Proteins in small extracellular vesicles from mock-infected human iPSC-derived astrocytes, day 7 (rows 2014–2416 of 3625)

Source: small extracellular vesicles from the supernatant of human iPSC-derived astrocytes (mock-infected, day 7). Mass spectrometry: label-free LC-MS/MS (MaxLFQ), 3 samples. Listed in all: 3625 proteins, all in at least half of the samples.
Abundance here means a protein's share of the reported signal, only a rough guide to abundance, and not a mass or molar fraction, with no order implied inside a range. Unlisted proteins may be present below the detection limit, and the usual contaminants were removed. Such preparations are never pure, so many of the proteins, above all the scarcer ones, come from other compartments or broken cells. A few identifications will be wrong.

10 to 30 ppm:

AARSD1
AASDHPPT
ABCC4
ACADM
ACSL3
ACSS2
ACTR10
ACY1
ADAM15
ADAMTS4
ADGRE5
ADI1
AGFG1
AHCYL2
AHSA1
AK3
AKT1S1
ANKRD50
ANO10
AP1G1
AP1S2
APC
APLP2
ARHGAP18
ARHGAP29
ARHGAP5
ARHGEF10
ARHGEF12
ARL15
ARL8A
ARPIN
ASPH
ATG7
ATP11C
ATP13A1
ATP2C1
ATP5PO
ATP6V1F
BABAM1
BAG3
BAG6
BBOX1
BCL2L12
BDH2
BICD1
BORCS7
BZW2
C1orf50
C1QBP
CAB39
CAMK1D
CAMK2G
CASP1
CAST
CBFB
CCDC47
CCNYL1
CDK5
CEP55
CEP89
CFB
CHPF
CHST14
CIAPIN1
CLASP1
CLCN3
CLDN12
CLDND1
CLEC18C/CLEC18A/CLEC18B
CLIP2
CMBL
COL12A1
COL3A1
COL5A2
COL6A2
COLGALT1
COMMD1
COMMD3
COMMD4
COMMD6
COMMD8
COMMD9
COMT
COPS5
COPZ1
COX6B1
CS
CSNK1A1
CSNK1E
CTPS2
CUL4B
CYFIP2
CYTH2
DAB2
DAPK3
DCBLD1
DCK
DDR2
DERA
DKK3
DNAJB2
DNAJB4
DNM3
DOCK1
DOHH
DOP1B
DPCD
DPYD
DRG1
DUT
DVL3
DYNLT1
ECH1
EEF1E1
EFR3A
EIF2B3
EIF3K
EIF4A2
EIF4EBP1
ENSA
ESPN
ETFB
EXOC2
EXOC3
EXOC4
FAF2
FAM120A
FAM98B
FAT4
FBN2
FDXR
FGFR1
FGFRL1
FKBP15
FRMD4A
FRMD6
FRS2
FRYL
FZD3
GAB1
GALE
GATD3
GCA
GCDH
GCSH
GGA1
GGCT
GGH
GGT1
GID8
GMDS
GMPR2
GNPDA1
GOSR2
GPR176
GRK6
GSTZ1
GTPBP1
GUK1
HACD3
HINT2
HMBS
HNMT
HNRNPUL1
HOMER3
HS3ST3B1
HSD17B12
HSDL2
HSPA2
IDE
ILF2
IMMT
INHBE
INPPL1
IRF3
ISG15
ISOC2
ITFG1
ITGB1BP1
KANK1
KCTD5
KHDRBS1
KPNA3
LAYN
LDHA
LIMD1
LMAN2
LPL
LRRC8A
LSM12
LSM8
LZIC
M6PR
MACROH2A2
MAGI1
MAN2B1
MAP1S
MAP4K5
MAP7D1
MAPRE2
MARK3
MAT2B
MEMO1
METAP2
MFAP2
MIB1
MICAL3
MIX23
MOB1A
MSI1
MSRA
MVK
MXRA8
NASP
NAV1
NAXE
NCK2
NDRG4
NECAP2
NEMF
NENF
NFKB1
NID2
NIPSNAP1
NLN
NMT1
NNMT
NOP58
NT5C2
NTMT1
NUBP1
NUDT4/NUDT4B
NUDT9
NXN
OBSL1
OCC1
OCLN
OTUD6B
OVCA2
OXCT1
PABPC4
PAG1
PALM3
PALS1
PCDH17
PCDH9
PCSK5
PCYT2
PDIA5
PDXP
PELO
PIGS
PIP5K1C
PKLR
PKN1
PLEKHA4
PLEKHB2
POLR1C
POLR2C
PPID
PPIH
PPM1G
PPP1R12C
PPP1R16A
PPP1R21
PPP1R9B
PPP4C
PPP6C
PRDX3
PREB
PRICKLE2
PRKACA
PRKAR2B
PRKDC
PRPS1
PRRC1
PSMD8
PSME3
PSPC1
PTGES2
PTPRM
PTPRS
PUF60
PYCR3
RAB11FIP5
RAB12
RAB22A
RAD23A
RAE1
RASA1
RBM39
RBX1
RCC2
REPS1
RFFL
RGMA
RGS19
RIDA
ROR1
RPIA
RPS27L
RPS4Y1
RRM2B
RSL1D1
RSPRY1
RTCA
RUFY1
SAE1
SAR1A
SCAMP2
SCAMP4
SCARF2
SCCPDH
SCP2
SCRN2
SCUBE2
SCYL1
SEC24C
SEC24D
SELENBP1
SEPTIN3
SERINC5
SERPINE2
SF3A3
SF3B1
SF3B3
SHPK
SKIC2
SKIC3
SKIC8
SLC23A2
SLC38A2
SLC5A3
SLC6A8
SLC6A9
SMC2
SMC4
SNF8
SNRPD2
SNRPF
SNX17
SNX4
SOD2
SPAST
SPTBN2
SRA1
SRPRB
SRR
SRSF2
SSR4
STAU1
STIM1
STK38
STK39
STOML2
STON1
STRN3
STRN4
SVEP1
TANC2
TAP1
TAPBP
TBC1D15
TBCE
TGFB1
THBS3
TIMM13
TIMP1
TKFC
TMEFF2
TOP1
TPP1
TRIM16
TRIO
TSN
TSPAN6
TTC1
TTC9C
TUBG1/TUBG2
TXLNA
TXN2
TXNDC12
TXNDC9
TXNIP
TYK2
UBAP1
UBAP2L
UBE2K
UBE2V1
UBE2Z
UFC1
UNC45A
VANGL1
VPS13C
VPS16
VPS37A
VPS45
VTI1B
VWA5A
WASHC3
XPO7
ZC3H15
ZC3HAV1L